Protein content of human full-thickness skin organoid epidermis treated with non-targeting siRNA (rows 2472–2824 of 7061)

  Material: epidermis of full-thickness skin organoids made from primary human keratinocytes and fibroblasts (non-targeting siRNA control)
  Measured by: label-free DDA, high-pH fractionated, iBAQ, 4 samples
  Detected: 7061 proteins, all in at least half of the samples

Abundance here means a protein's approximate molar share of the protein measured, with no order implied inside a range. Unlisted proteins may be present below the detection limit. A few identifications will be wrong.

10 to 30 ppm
{"gene": "ARMT1", "protein name": "Damage-control phosphatase ARMT1"}
{"gene": "BAIAP2L1", "protein name": "BAR/IMD domain-containing adapter protein 2-like 1"}
{"gene": "BCL2L2", "protein name": "Bcl-2-like protein 2"}
{"gene": "CASK", "protein name": "Peripheral plasma membrane protein CASK"}
{"gene": "CDC42BPB", "protein name": "Serine/threonine-protein kinase MRCK beta"}
{"gene": "CHCHD1", "protein name": "Small ribosomal subunit protein mS37"}
{"gene": "CRTAP", "protein name": "Cartilage-associated protein"}
{"gene": "CTNNBL1", "protein name": "Beta-catenin-like protein 1"}
{"gene": "DAPP1", "protein name": "Dual adapter for phosphotyrosine and 3-phosphotyrosine and 3-phosphoinositide"}
{"gene": "DNAJC19", "protein name": "Mitochondrial import inner membrane translocase subunit TIM14"}
{"gene": "EXOC6B", "protein name": "Exocyst complex component 6B"}
{"gene": "FAM98B", "protein name": "Protein FAM98B"}
{"gene": "GNB4", "protein name": "Guanine nucleotide-binding protein subunit beta-4"}
{"gene": "GOLGA2", "protein name": "Golgin subfamily A member 2"}
{"gene": "GPC1", "protein name": "Glypican-1"}
{"gene": "IFI35", "protein name": "Interferon-induced 35 kDa protein"}
{"gene": "IK", "protein name": "Protein Red"}
{"gene": "LBR", "protein name": "Delta(14)-sterol reductase LBR"}
{"gene": "LEMD2", "protein name": "LEM domain-containing protein 2"}
{"gene": "MAP7D1", "protein name": "MAP7 domain-containing protein 1"}
{"gene": "MFGE8", "protein name": "Lactadherin"}
{"gene": "MROH1", "protein name": "Maestro heat-like repeat-containing protein family member 1"}
{"gene": "MRPL46", "protein name": "Large ribosomal subunit protein mL46"}
{"gene": "NFKB1", "protein name": "Nuclear factor NF-kappa-B p105 subunit"}
{"gene": "NLRP2", "protein name": "NACHT, LRR and PYD domains-containing protein 2"}
{"gene": "OPA3", "protein name": "Optic atrophy 3 protein"}
{"gene": "OSBPL8", "protein name": "Oxysterol-binding protein-related protein 8"}
{"gene": "PPP6C", "protein name": "Serine/threonine-protein phosphatase 6 catalytic subunit"}
{"gene": "RRAGA/RRAGB", "protein name": "Ras-related GTP-binding protein A"}
{"gene": "RWDD4", "protein name": "RWD domain-containing protein 4"}
{"gene": "SDF2", "protein name": "Stromal cell-derived factor 2"}
{"gene": "SEC63", "protein name": "Translocation protein SEC63 homolog"}
{"gene": "SLC11A2", "protein name": "Natural resistance-associated macrophage protein 2"}
{"gene": "SLC39A11", "protein name": "Zinc transporter ZIP11"}
{"gene": "STK38", "protein name": "Serine/threonine-protein kinase 38"}
{"gene": "TBC1D2", "protein name": "TBC1 domain family member 2A"}
{"gene": "TOMM34", "protein name": "Mitochondrial import receptor subunit TOM34"}
{"gene": "UBASH3B", "protein name": "Ubiquitin-associated and SH3 domain-containing protein B"}
{"gene": "VMA21", "protein name": "Vacuolar ATPase assembly integral membrane protein VMA21"}
{"gene": "ZW10", "protein name": "Centromere/kinetochore protein zw10 homolog"}

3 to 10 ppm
{"gene": "AAMP", "name": "Angio-associated migratory cell protein"}
{"gene": "AAR2", "name": "Protein AAR2 homolog"}
{"gene": "AARS2", "name": "Alanine--tRNA ligase, mitochondrial"}
{"gene": "AARSD1", "name": "Alanyl-tRNA editing protein Aarsd1"}
{"gene": "ABAT", "name": "4-aminobutyrate aminotransferase, mitochondrial"}
{"gene": "ABCF2", "name": "ATP-binding cassette sub-family F member 2"}
{"gene": "ABHD5", "name": "1-acylglycerol-3-phosphate O-acyltransferase ABHD5"}
{"gene": "ABHD6", "name": "Monoacylglycerol lipase ABHD6"}
{"gene": "ABLIM1", "name": "Actin-binding LIM protein 1"}
{"gene": "ABRAXAS2", "name": "BRISC complex subunit Abraxas 2"}
{"gene": "ACBD3", "name": "Golgi resident protein GCP60"}
{"gene": "ACO1", "name": "Cytoplasmic aconitate hydratase"}
{"gene": "ACSF2", "name": "Medium-chain acyl-CoA ligase ACSF2, mitochondrial"}
{"gene": "ADA", "name": "Adenosine deaminase"}
{"gene": "AFAP1L2", "name": "Actin filament-associated protein 1-like 2"}
{"gene": "AGPAT5", "name": "1-acyl-sn-glycerol-3-phosphate acyltransferase epsilon"}
{"gene": "AKT2", "name": "RAC-beta serine/threonine-protein kinase"}
{"gene": "AKTIP", "name": "AKT-interacting protein"}
{"gene": "ANKHD1", "name": "Ankyrin repeat and KH domain-containing protein 1"}
{"gene": "ANO10", "name": "Anoctamin-10"}
{"gene": "AP2A2", "name": "AP-2 complex subunit alpha-2"}
{"gene": "ARHGEF37", "name": "Rho guanine nucleotide exchange factor 37"}
{"gene": "ARL15", "name": "ADP-ribosylation factor-like protein 15"}
{"gene": "ASCC2", "name": "Activating signal cointegrator 1 complex subunit 2"}
{"gene": "ASPH", "name": "Aspartyl/asparaginyl beta-hydroxylase"}
{"gene": "ATAD1", "name": "Outer mitochondrial transmembrane helix translocase"}
{"gene": "ATG4B", "name": "Cysteine protease ATG4B"}
{"gene": "ATP6AP1", "name": "V-type proton ATPase subunit S1"}
{"gene": "ATP6V0D2", "name": "V-type proton ATPase subunit d 2"}
{"gene": "ATXN2L", "name": "Ataxin-2-like protein"}
{"gene": "BAG5", "name": "BAG family molecular chaperone regulator 5"}
{"gene": "BCL2L1", "name": "Bcl-2-like protein 1"}
{"gene": "BNIP1", "name": "Vesicle transport protein SEC20"}
{"gene": "BORCS5", "name": "BLOC-1-related complex subunit 5"}
{"gene": "BPHL", "name": "Serine hydrolase BPHL"}
{"gene": "BRCC3", "name": "Lys-63-specific deubiquitinase BRCC36"}
{"gene": "C6orf132", "name": "Uncharacterized protein C6orf132"}
{"gene": "CAMK1D", "name": "Calcium/calmodulin-dependent protein kinase type 1D"}
{"gene": "CASP8", "name": "Caspase-8"}
{"gene": "CASTOR1", "name": "Cytosolic arginine sensor for mTORC1 subunit 1"}
{"gene": "CC2D1A", "name": "Coiled-coil and C2 domain-containing protein 1A"}
{"gene": "CCAR1", "name": "Cell division cycle and apoptosis regulator protein 1"}
{"gene": "CCDC93", "name": "Coiled-coil domain-containing protein 93"}
{"gene": "CEACAM7", "name": "Cell adhesion molecule CEACAM7"}
{"gene": "CELF1", "name": "CUGBP Elav-like family member 1"}
{"gene": "CHD4", "name": "Chromodomain-helicase-DNA-binding protein 4"}
{"gene": "CHMP6", "name": "Charged multivesicular body protein 6"}
{"gene": "CIAO1", "name": "Probable cytosolic iron-sulfur protein assembly protein CIAO1"}
{"gene": "CLASP1", "name": "CLIP-associating protein 1"}
{"gene": "COBLL1", "name": "Cordon-bleu protein-like 1"}
{"gene": "COG1", "name": "Conserved oligomeric Golgi complex subunit 1"}
{"gene": "COG8", "name": "Conserved oligomeric Golgi complex subunit 8"}
{"gene": "COL17A1", "name": "Collagen alpha-1(XVII) chain"}
{"gene": "COMMD9", "name": "COMM domain-containing protein 9"}
{"gene": "COPS7A", "name": "COP9 signalosome complex subunit 7a"}
{"gene": "COX7A2L", "name": "Cytochrome c oxidase subunit 7A2-like, mitochondrial"}
{"gene": "CPM", "name": "Carboxypeptidase M"}
{"gene": "CPSF7", "name": "Cleavage and polyadenylation specificity factor subunit 7"}
{"gene": "CPTP", "name": "Ceramide-1-phosphate transfer protein"}
{"gene": "CSTF1", "name": "Cleavage stimulation factor subunit 1"}
{"gene": "CUL4A", "name": "Cullin-4A"}
{"gene": "CUL5", "name": "Cullin-5"}
{"gene": "CWH43", "name": "PGAP2-interacting protein"}
{"gene": "DDX18", "name": "ATP-dependent RNA helicase DDX18"}
{"gene": "DDX39A", "name": "ATP-dependent RNA helicase DDX39A"}
{"gene": "DESI1", "name": "Desumoylating isopeptidase 1"}
{"gene": "DNAJB2", "name": "DnaJ homolog subfamily B member 2"}
{"gene": "DOCK9", "name": "Dedicator of cytokinesis protein 9"}
{"gene": "DRAP1", "name": "Dr1-associated corepressor"}
{"gene": "DYNLT3", "name": "Dynein light chain Tctex-type 3"}
{"gene": "EHHADH", "name": "Peroxisomal bifunctional enzyme"}
{"gene": "EIF1AD", "name": "Probable RNA-binding protein EIF1AD"}
{"gene": "EIF4EBP2", "name": "Eukaryotic translation initiation factor 4E-binding protein 2"}
{"gene": "EIPR1", "name": "EARP and GARP complex-interacting protein 1"}
{"gene": "ELMOD2", "name": "ELMO domain-containing protein 2"}
{"gene": "EPHX2", "name": "Bifunctional epoxide hydrolase 2"}
{"gene": "EPS15", "name": "Epidermal growth factor receptor substrate 15"}
{"gene": "ERAP1", "name": "Endoplasmic reticulum aminopeptidase 1"}
{"gene": "EXOC4", "name": "Exocyst complex component 4"}
{"gene": "EXOSC5", "name": "Exosome complex component RRP46"}
{"gene": "EXOSC6", "name": "Exosome complex component MTR3"}
{"gene": "EXOSC7", "name": "Exosome complex component RRP42"}
{"gene": "F8A1", "name": "40-kDa huntingtin-associated protein"}
{"gene": "FBXO3", "name": "F-box only protein 3"}
{"gene": "FGFBP1", "name": "Fibroblast growth factor-binding protein 1"}
{"gene": "FIP1L1", "name": "Pre-mRNA 3'-end-processing factor FIP1"}
{"gene": "FTSJ1", "name": "tRNA (cytidine(32)/guanosine(34)-2'-O)-methyltransferase"}
{"gene": "FTSJ3", "name": "pre-rRNA 2'-O-ribose RNA methyltransferase FTSJ3"}
{"gene": "GAA", "name": "Lysosomal alpha-glucosidase"}
{"gene": "GABARAP/GABARAPL1", "name": "Gamma-aminobutyric acid receptor-associated protein"}
{"gene": "Gabarapl2", "name": "Gamma-aminobutyric acid receptor-associated protein-like 2"}
{"gene": "GBF1", "name": "Golgi-specific brefeldin A-resistance guanine nucleotide exchange factor 1"}
{"gene": "GGACT", "name": "Gamma-glutamylaminecyclotransferase"}
{"gene": "GNG5", "name": "Guanine nucleotide-binding protein G(I)/G(S)/G(O) subunit gamma-5"}
{"gene": "GNL3", "name": "Guanine nucleotide-binding protein-like 3"}
{"gene": "GNPDA2", "name": "Glucosamine-6-phosphate deaminase 2"}
{"gene": "GNS", "name": "N-acetylglucosamine-6-sulfatase"}
{"gene": "GON7", "name": "EKC/KEOPS complex subunit GON7"}
{"gene": "GOSR1", "name": "Golgi SNAP receptor complex member 1"}
{"gene": "GRB7", "name": "Growth factor receptor-bound protein 7"}
{"gene": "GRIPAP1", "name": "GRIP1-associated protein 1"}
{"gene": "GRK2", "name": "Beta-adrenergic receptor kinase 1"}
{"gene": "GSK3A", "name": "Glycogen synthase kinase-3 alpha"}
{"gene": "GTPBP1", "name": "GTP-binding protein 1"}
{"gene": "HEXA", "name": "Beta-hexosaminidase subunit alpha"}
{"gene": "HGH1", "name": "Protein HGH1 homolog"}
{"gene": "HIKESHI", "name": "Protein Hikeshi"}
{"gene": "HLA-C", "name": "HLA class I histocompatibility antigen, C alpha chain"}
{"gene": "HMOX1", "name": "Heme oxygenase 1"}
{"gene": "IKBKG", "name": "NF-kappa-B essential modulator"}
{"gene": "ILKAP", "name": "Integrin-linked kinase-associated serine/threonine phosphatase 2C"}
{"gene": "INF2", "name": "Inverted formin-2"}
{"gene": "IPO9", "name": "Importin-9"}
{"gene": "ISG20", "name": "Interferon-stimulated gene 20 kDa protein"}
{"gene": "JUNB", "name": "Transcription factor JunB"}
{"gene": "KIFBP", "name": "KIF-binding protein"}
{"gene": "KIFC3", "name": "Kinesin-like protein KIFC3"}
{"gene": "KPNA1", "name": "Importin subunit alpha-5"}
{"gene": "LARP4B", "name": "La-related protein 4B"}
{"gene": "LDLR", "name": "Low-density lipoprotein receptor"}
{"gene": "LMO7", "name": "LIM domain only protein 7"}
{"gene": "LRBA", "name": "Lipopolysaccharide-responsive and beige-like anchor protein"}
{"gene": "LRRFIP1", "name": "Leucine-rich repeat flightless-interacting protein 1"}
{"gene": "LRRFIP2", "name": "Leucine-rich repeat flightless-interacting protein 2"}
{"gene": "LUC7L3", "name": "Luc7-like protein 3"}
{"gene": "LYPD5", "name": "Ly6/PLAUR domain-containing protein 5"}
{"gene": "LYRM4", "name": "LYR motif-containing protein 4"}
{"gene": "MAN2B1", "name": "Lysosomal alpha-mannosidase"}
{"gene": "MAP2K2", "name": "Dual specificity mitogen-activated protein kinase kinase 2"}
{"gene": "MAPKAPK3", "name": "MAP kinase-activated protein kinase 3"}
{"gene": "MARCKS", "name": "Myristoylated alanine-rich C-kinase substrate"}
{"gene": "MAVS", "name": "Mitochondrial antiviral-signaling protein"}
{"gene": "MCAT", "name": "Malonyl-CoA-acyl carrier protein transacylase, mitochondrial"}
{"gene": "METTL26", "name": "Methyltransferase-like 26"}
{"gene": "MICOS13", "name": "MICOS complex subunit MIC13"}
{"gene": "MINK1", "name": "Misshapen-like kinase 1"}
{"gene": "MMGT1", "name": "ER membrane protein complex subunit 5"}
{"gene": "MOCS2", "name": "Molybdopterin synthase sulfur carrier subunit"}
{"gene": "MPC2", "name": "Mitochondrial pyruvate carrier 2"}
{"gene": "MRE11", "name": "Double-strand break repair protein MRE11"}
{"gene": "MRPL18", "name": "Large ribosomal subunit protein uL18m"}
{"gene": "MRPL20", "name": "Large ribosomal subunit protein bL20m"}
{"gene": "MRPL24", "name": "Large ribosomal subunit protein uL24m"}
{"gene": "MRPL45", "name": "Large ribosomal subunit protein mL45"}
{"gene": "MRPL48", "name": "Large ribosomal subunit protein mL48"}
{"gene": "MRPL49", "name": "Large ribosomal subunit protein mL49"}
{"gene": "MRPL55", "name": "Large ribosomal subunit protein mL55"}
{"gene": "MRPS10", "name": "Small ribosomal subunit protein uS10m"}
{"gene": "MRPS11", "name": "Small ribosomal subunit protein uS11m"}
{"gene": "MRPS18A", "name": "Large ribosomal subunit protein mL66"}
{"gene": "MRPS6", "name": "Small ribosomal subunit protein bS6m"}
{"gene": "MRPS7", "name": "Small ribosomal subunit protein uS7m"}
{"gene": "MT-ND5", "name": "NADH-ubiquinone oxidoreductase chain 5"}
{"gene": "MTA2", "name": "Metastasis-associated protein MTA2"}
{"gene": "MTHFD1L", "name": "Monofunctional C1-tetrahydrofolate synthase, mitochondrial"}
{"gene": "NAA25", "name": "N-alpha-acetyltransferase 25, NatB auxiliary subunit"}
{"gene": "NAA38", "name": "N-alpha-acetyltransferase 38, NatC auxiliary subunit"}
{"gene": "NADSYN1", "name": "Glutamine-dependent NAD(+) synthetase"}
{"gene": "NAXD", "name": "ATP-dependent (S)-NAD(P)H-hydrate dehydratase"}
{"gene": "NBAS", "name": "NBAS subunit of NRZ tethering complex"}
{"gene": "NCDN", "name": "Neurochondrin"}
{"gene": "NCK1", "name": "SH2/SH3 adapter protein NCK1"}
{"gene": "NDUFC2", "name": "NADH dehydrogenase [ubiquinone] 1 subunit C2"}
{"gene": "NDUFS4", "name": "NADH dehydrogenase [ubiquinone] iron-sulfur protein 4, mitochondrial"}
{"gene": "NECTIN4", "name": "Nectin-4"}
{"gene": "NHLRC2", "name": "NHL repeat-containing protein 2"}
{"gene": "NIP7", "name": "60S ribosome subunit biogenesis protein NIP7 homolog"}
{"gene": "NKIRAS2", "name": "NF-kappa-B inhibitor-interacting Ras-like protein 2"}
{"gene": "NME3", "name": "Nucleoside diphosphate kinase 3"}
{"gene": "NOP2", "name": "28S rRNA (cytosine(4447)-C(5))-methyltransferase"}
{"gene": "NOSIP", "name": "Nitric oxide synthase-interacting protein"}
{"gene": "NPC1", "name": "NPC intracellular cholesterol transporter 1"}
{"gene": "NUCKS1", "name": "Nuclear ubiquitous casein and cyclin-dependent kinase substrate 1"}
{"gene": "NUP153", "name": "Nuclear pore complex protein Nup153"}
{"gene": "NUP58", "name": "Nucleoporin p58/p45"}
{"gene": "NUP88", "name": "Nuclear pore complex protein Nup88"}
{"gene": "OAS1", "name": "2'-5'-oligoadenylate synthase 1"}
{"gene": "OAS3", "name": "2'-5'-oligoadenylate synthase 3"}
{"gene": "ODR4", "name": "Protein odr-4 homolog"}
{"gene": "OTUD6B", "name": "Deubiquitinase OTUD6B"}
{"gene": "OTULIN", "name": "Ubiquitin thioesterase otulin"}
{"gene": "P4HA1", "name": "Prolyl 4-hydroxylase subunit alpha-1"}
{"gene": "PAAF1", "name": "Proteasomal ATPase-associated factor 1"}
{"gene": "PADI1", "name": "Protein-arginine deiminase type-1"}
{"gene": "PAFAH2", "name": "Platelet-activating factor acetylhydrolase 2, cytoplasmic"}
{"gene": "PBXIP1", "name": "Pre-B-cell leukemia transcription factor-interacting protein 1"}
{"gene": "PCCB", "name": "Propionyl-CoA carboxylase beta chain, mitochondrial"}
{"gene": "PDE6D", "name": "Retinal rod rhodopsin-sensitive cGMP 3',5'-cyclic phosphodiesterase subunit delta"}
{"gene": "PDLIM7", "name": "PDZ and LIM domain protein 7"}
{"gene": "PDPK1/PDPK2P", "name": "3-phosphoinositide-dependent protein kinase 1"}
{"gene": "PDXDC1", "name": "Pyridoxal-dependent decarboxylase domain-containing protein 1"}
{"gene": "PELP1", "name": "Proline-, glutamic acid- and leucine-rich protein 1"}
{"gene": "PLA2G4B", "name": "Cytosolic phospholipase A2 beta"}
{"gene": "PLAA", "name": "Phospholipase A-2-activating protein"}
{"gene": "PLCB3", "name": "1-phosphatidylinositol 4,5-bisphosphate phosphodiesterase beta-3"}
{"gene": "PLEKHA1", "name": "Pleckstrin homology domain-containing family A member 1"}
{"gene": "PLOD1", "name": "Procollagen-lysine,2-oxoglutarate 5-dioxygenase 1"}
{"gene": "PNN", "name": "Pinin"}
{"gene": "POLR2B", "name": "DNA-directed RNA polymerase II subunit RPB2"}
{"gene": "POLR2I", "name": "DNA-directed RNA polymerase II subunit RPB9"}
{"gene": "PPIG", "name": "Peptidyl-prolyl cis-trans isomerase G"}
{"gene": "PPM1A", "name": "Protein phosphatase 1A"}
{"gene": "PPM1G", "name": "Protein phosphatase 1G"}
{"gene": "PPP1R12A", "name": "Protein phosphatase 1 regulatory subunit 12A"}
{"gene": "PPP1R8", "name": "Nuclear inhibitor of protein phosphatase 1"}
{"gene": "PPP2R1B", "name": "Serine/threonine-protein phosphatase 2A 65 kDa regulatory subunit A beta isoform"}
{"gene": "PPP2R5E", "name": "Serine/threonine-protein phosphatase 2A 56 kDa regulatory subunit epsilon isoform"}
{"gene": "PRKAG1", "name": "5'-AMP-activated protein kinase subunit gamma-1"}
{"gene": "PRNP", "name": "Major prion protein"}
{"gene": "PSMG3", "name": "Proteasome assembly chaperone 3"}
{"gene": "PSMG4", "name": "Proteasome assembly chaperone 4"}
{"gene": "PTGS1", "name": "Prostaglandin G/H synthase 1"}
{"gene": "PTTG1IP", "name": "Pituitary tumor-transforming gene 1 protein-interacting protein"}
{"gene": "PUDP", "name": "Pseudouridine-5'-phosphatase"}
{"gene": "PYCR2", "name": "Pyrroline-5-carboxylate reductase 2"}
{"gene": "RAB11FIP5", "name": "Rab11 family-interacting protein 5"}
{"gene": "RAB13", "name": "Ras-related protein Rab-13"}
{"gene": "RAB4B", "name": "Ras-related protein Rab-4B"}
{"gene": "RBM47", "name": "RNA-binding protein 47"}
{"gene": "RBM7", "name": "RNA-binding protein 7"}
{"gene": "REEP4", "name": "Receptor expression-enhancing protein 4"}
{"gene": "REL", "name": "Proto-oncogene c-Rel"}
{"gene": "RNF31", "name": "E3 ubiquitin-protein ligase RNF31"}
{"gene": "ROCK1", "name": "Rho-associated protein kinase 1"}
{"gene": "RP2", "name": "Protein XRP2"}
{"gene": "RPA1", "name": "Replication protein A 70 kDa DNA-binding subunit"}
{"gene": "RPS6KB2", "name": "Ribosomal protein S6 kinase beta-2"}
{"gene": "RWDD1", "name": "RWD domain-containing protein 1"}
{"gene": "SART3", "name": "Spliceosome associated factor 3, U4/U6 recycling protein"}
{"gene": "SCFD2", "name": "Sec1 family domain-containing protein 2"}
{"gene": "SCRN2", "name": "Secernin-2"}
{"gene": "SDC1", "name": "Syndecan-1"}
{"gene": "SDF4", "name": "45 kDa calcium-binding protein"}
{"gene": "SEC62", "name": "Translocation protein SEC62"}
{"gene": "SEH1L", "name": "Nucleoporin SEH1"}
{"gene": "SERPINB9", "name": "Serpin B9"}
{"gene": "SH3KBP1", "name": "SH3 domain-containing kinase-binding protein 1"}
{"gene": "SHC1", "name": "SHC-transforming protein 1"}
{"gene": "SKIC3", "name": "Superkiller complex protein 3"}
{"gene": "SLC16A1", "name": "Monocarboxylate transporter 1"}
{"gene": "SLC25A20", "name": "Mitochondrial carnitine/acylcarnitine carrier protein"}
{"gene": "SLC44A2", "name": "Choline transporter-like protein 2"}
{"gene": "SLC5A1", "name": "Sodium/glucose cotransporter 1"}
{"gene": "SLC7A5", "name": "Large neutral amino acids transporter small subunit 1"}
{"gene": "SMAD5", "name": "Mothers against decapentaplegic homolog 5"}
{"gene": "SMARCC2", "name": "SWI/SNF complex subunit SMARCC2"}
{"gene": "SMNDC1", "name": "Survival of motor neuron-related-splicing factor 30"}
{"gene": "SNF8", "name": "Vacuolar-sorting protein SNF8"}
{"gene": "SNRPA", "name": "U1 small nuclear ribonucleoprotein A"}
{"gene": "SNTB2", "name": "Beta-2-syntrophin"}
{"gene": "SNW1", "name": "SNW domain-containing protein 1"}
{"gene": "SRXN1", "name": "Sulfiredoxin-1"}
{"gene": "SSU72", "name": "RNA polymerase II subunit A C-terminal domain phosphatase SSU72"}
{"gene": "STK38L", "name": "Serine/threonine-protein kinase 38-like"}
{"gene": "STX3", "name": "Syntaxin-3"}
{"gene": "SUN1", "name": "SUN domain-containing protein 1"}
{"gene": "SUN2", "name": "SUN domain-containing protein 2"}
{"gene": "SUPT4H1", "name": "Transcription elongation factor SPT4"}
{"gene": "TACC2", "name": "Transforming acidic coiled-coil-containing protein 2"}
{"gene": "TAGLN", "name": "Transgelin"}
{"gene": "TAMM41", "name": "Phosphatidate cytidylyltransferase, mitochondrial"}
{"gene": "TAP1", "name": "Antigen peptide transporter 1"}
{"gene": "TAPBP", "name": "Tapasin"}
{"gene": "TBCE", "name": "Tubulin-specific chaperone E"}
{"gene": "TBRG4", "name": "FAST kinase domain-containing protein 4"}
{"gene": "TCEA1", "name": "Transcription elongation factor A protein 1"}
{"gene": "TCERG1", "name": "Transcription elongation regulator 1"}
{"gene": "TFAP2A/TFAP2E/TFAP2B", "name": "Transcription factor AP-2-alpha"}
{"gene": "THOC6", "name": "THO complex subunit 6"}
{"gene": "THUMPD3", "name": "tRNA (guanine(6)-N(2))-methyltransferase THUMP3"}
{"gene": "TIMM23/TIMM23B", "name": "Mitochondrial import inner membrane translocase subunit Tim23"}
{"gene": "TINAGL1", "name": "Tubulointerstitial nephritis antigen-like"}
{"gene": "TMED5", "name": "Transmembrane emp24 domain-containing protein 5"}
{"gene": "TMEM30A", "name": "Cell cycle control protein 50A"}
{"gene": "TMPPE", "name": "Transmembrane protein with metallophosphoesterase domain"}
{"gene": "TMPRSS11E", "name": "Transmembrane protease serine 11E"}
{"gene": "TMX2", "name": "Thioredoxin-related transmembrane protein 2"}
{"gene": "TNC", "name": "Tenascin"}
{"gene": "TNFAIP2", "name": "Tumor necrosis factor alpha-induced protein 2"}
{"gene": "TRAPPC1", "name": "Trafficking protein particle complex subunit 1"}
{"gene": "TRIAP1", "name": "TP53-regulated inhibitor of apoptosis 1"}
{"gene": "TRIM32", "name": "E3 ubiquitin-protein ligase TRIM32"}
{"gene": "TSPAN14", "name": "Tetraspanin-14"}
{"gene": "TSR1", "name": "Pre-rRNA-processing protein TSR1 homolog"}
{"gene": "TTC39B", "name": "Tetratricopeptide repeat protein 39B"}
{"gene": "TTC9C", "name": "Tetratricopeptide repeat protein 9C"}
{"gene": "TTPAL", "name": "Alpha-tocopherol transfer protein-like"}
{"gene": "TXNL4B", "name": "Thioredoxin-like protein 4B"}
{"gene": "UBE2V2", "name": "Ubiquitin-conjugating enzyme E2 variant 2"}
{"gene": "UBE3C", "name": "Ubiquitin-protein ligase E3C"}
{"gene": "UBL7", "name": "Ubiquitin-like protein 7"}
{"gene": "UBQLN2", "name": "Ubiquilin-2"}
{"gene": "ULBP2/RAET1L", "name": "UL16-binding protein 2"}
{"gene": "USP10", "name": "Ubiquitin carboxyl-terminal hydrolase 10"}
{"gene": "USP4", "name": "Ubiquitin carboxyl-terminal hydrolase 4"}
{"gene": "USP47", "name": "Ubiquitin carboxyl-terminal hydrolase 47"}
{"gene": "USP9X", "name": "Ubiquitin carboxyl-terminal hydrolase 9X"}
{"gene": "UTP4", "name": "U3 small nucleolar RNA-associated protein 4 homolog"}
{"gene": "VAMP7", "name": "Vesicle-associated membrane protein 7"}
{"gene": "VANGL1", "name": "Vang-like protein 1"}
{"gene": "WASH3P/WASH2P/WASHC1/…", "name": "Putative WAS protein family homolog 3"}
{"gene": "WASHC3", "name": "WASH complex subunit 3"}
{"gene": "WDR13", "name": "WD repeat-containing protein 13"}
{"gene": "WDR26", "name": "WD repeat-containing protein 26"}
{"gene": "WNK1", "name": "Serine/threonine-protein kinase WNK1"}
{"gene": "XDH", "name": "Xanthine dehydrogenase/oxidase"}
{"gene": "XRN2", "name": "5'-3' exoribonuclease 2"}
{"gene": "YARS2", "name": "Tyrosine--tRNA ligase, mitochondrial"}
{"gene": "YPEL5", "name": "Protein yippee-like 5"}
{"gene": "YRDC", "name": "Threonylcarbamoyl-AMP synthase"}
{"gene": "YTHDF2", "name": "YTH domain-containing family protein 2"}
{"gene": "ZC3HAV1", "name": "Zinc finger CCCH-type antiviral protein 1"}
{"gene": "ZPR1", "name": "Zinc finger protein ZPR1"}